# Peroxidase (LOC100775837) in Glycine max

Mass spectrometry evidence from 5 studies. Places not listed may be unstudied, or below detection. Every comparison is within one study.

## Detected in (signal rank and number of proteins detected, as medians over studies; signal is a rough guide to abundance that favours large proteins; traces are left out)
- leaf (Glycine max with Tetranychus urticae) | #470 of 840 (1 study)
- leaf | #830 of 1900 (3 studies, 380 to 930)
- alternative protein food | #1700 of 4300 (1 study)
- seed | #2400 of 3500 (1 study)